Os05g0456300 – Os05g0456300 protein in Oryza sativa

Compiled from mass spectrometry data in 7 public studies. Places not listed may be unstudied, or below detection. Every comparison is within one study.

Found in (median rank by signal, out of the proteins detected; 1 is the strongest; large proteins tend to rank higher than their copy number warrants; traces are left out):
* shoot (Oryza sativa with Rhizoctonia solani): #280 of 4300 (1 study)
* shoot: #300 of 4300 (1 study)
* seedling: #470 of 4200 (1 study)
* leaf: #1500 of 7500 (5 studies, 720 to 5400)

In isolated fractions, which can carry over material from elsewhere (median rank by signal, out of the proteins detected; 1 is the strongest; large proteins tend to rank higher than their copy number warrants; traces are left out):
* shoot, extracellular vesicles: #1100 of 3900 (1 study)